Homo sapiens TMEM184A (Transmembrane protein 184A)

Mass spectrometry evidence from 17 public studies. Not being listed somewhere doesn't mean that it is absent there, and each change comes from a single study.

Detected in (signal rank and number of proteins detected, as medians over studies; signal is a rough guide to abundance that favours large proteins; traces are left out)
- LPS141 cells	#1400 of 6600 (1 study)
- U-87 MG cells	#2300 of 7400 (1 study)
- GAMG cells	#2800 of 7400 (1 study)
- MCF7 cells	#4100 of 7600 (3 studies, 3400 to 4500)
- Huh7 cells	#4000 of 7400 (1 study)
- intestinal organoid monolayers (Homo sapiens with microbial community)	#4100 of 6300 (1 study)
- HCT116 cells	#4800 of 8300 (1 study)
- colon organoids	#4400 of 6800 (1 study)
- COR-L24 cells	#5000 of 8500 (1 study)
- prostate cancer cells	#6700 of 9600 (1 study)

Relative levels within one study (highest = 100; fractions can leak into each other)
- HCC70 cells 100, SK-BR-3 cells 97, HCC1937 cells 73, MCF7 cells 55, down to BT-549 cells 25
- HCC1419 cells 100, T47D cells 37, BT-20 cells 34, MCF7 cells 31, down to CAL-51 cells 15

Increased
- human HCC827 lung adenocarcinoma cells; gefitinib-resistant HCC827/GR vs parental HCC827: 1.8x (n=3)
- human HT-29 colorectal adenocarcinoma cells; 50 µM mitragynine (24 h) vs DMSO vehicle: 1.6x (n=5)
- human LNCaP cells grown in charcoal-stripped serum medium; 10 nM R1881 vs ethanol vehicle: 2.6x (n=3)
- human PaTu-8902 pancreatic cancer cells; 500 nM brequinar (7 days) vs DMSO: 1.6x (n=3)
- human PaTu-8902 pancreatic cancer cells; 5 uM brequinar (7 days) vs DMSO: 1.4x (n=3)

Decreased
- colorectal cancer patient-derived organoid cells expanded in culture; interferon gamma (600 ng/ml, 48 h) vs DMSO vehicle control: 2.8x (n=3)
- human MCF7 breast cancer cells; tamoxifen-resistant (TAMR) cells with 4-hydroxytamoxifen vs parental cells in normal medium: 2.3x (n=3)

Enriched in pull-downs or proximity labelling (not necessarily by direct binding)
- anti-FLAG pull-downs from human HaCaT keratinocytes expressing FLAG-tagged dengue virus envelope protein; E273T envelope pull-down vs control pull-down: quantified only in HaCaT E273T (n=3)
- anti-FLAG pull-downs from human Huh7 cells expressing FLAG-tagged dengue virus envelope protein; wild-type envelope pull-down vs control pull-down: quantified only in Huh7 WT E (n=3)
- anti-FLAG pull-downs from human Huh7 cells expressing FLAG-tagged dengue virus envelope protein; E273T envelope pull-down vs control pull-down: quantified only in Huh7 E273T (n=3)

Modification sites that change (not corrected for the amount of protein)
- S336 phosphorylation (Q6ZMB5): human ML-1 cells; 10% serum (10 min) vs untreated: 2.2x lower (n=4)